Title: RPL24 – Large ribosomal subunit protein eL24, Sus scrofa

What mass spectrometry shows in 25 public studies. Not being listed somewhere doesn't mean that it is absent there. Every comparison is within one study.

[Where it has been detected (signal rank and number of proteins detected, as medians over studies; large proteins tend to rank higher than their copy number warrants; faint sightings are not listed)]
* pancreatic ductal organoids; #260 of 8300 (1 study)
* pancreas; #310 of 6500 (2 studies, 89 to 530)
* pituitary gland; #390 of 6400 (1 study)
* cecum; #350 of 3500 (1 study)
* articular cartilage; #150 of 520 (1 study)
* distal colon; #370 of 3200 (1 study)
* peripheral blood mononuclear cells; #500 of 2800 (1 study)
* proximal colon; #560 of 3500 (1 study)
* IPEC-J2 cells (Sus scrofa with Salmonella enterica); #480 of 2100 (1 study)
* IPEC-J2 cells; #520 of 2000 (1 study)
* anterior pituitary cells; #940 of 6400 (1 study)
* breast; #550 of 2200 (1 study)
* duodenum; #720 of 3500 (1 study)
* stomach pylorus; #700 of 3000 (1 study)
* liver; #870 of 3700 (2 studies, 530 to 1200)
* heart; #710 of 2400 (1 study)
* artery; #720 of 2100 (1 study)
* vocal fold; #720 of 1600 (1 study)
* jejunum; #1100 of 3500 (1 study)
* small intestine submucosa; #720 of 1300 (1 study)
* skeletal muscle; #1100 of 3000 (1 study)
* granulosa cells; #1300 of 3700 (2 studies, 970 to 1700)
* airway leukocytes; #1100 of 2400 (1 study)
* heart left ventricle; #1400 of 3500 (1 study)
* longissimus dorsi muscle; #1700 of 5100 (1 study)
* ileum; #1500 of 3300 (1 study)
* kidney; #1500 of 3300 (1 study)
* lung; #2100 of 4600 (1 study)
* caudate nucleus; #2200 of 5100 (1 study)
* cerebral cortex; #2200 of 4600 (1 study)

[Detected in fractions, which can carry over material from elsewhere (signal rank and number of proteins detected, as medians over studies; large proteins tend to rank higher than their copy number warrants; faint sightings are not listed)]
* small intestine, extracellular matrix; #110 of 700 (1 study)
* small intestine, decellularized extracellular matrix; #200 of 730 (1 study)
* gastric parietal cells, stimulation-associated vesicles; #710 of 2400 (1 study)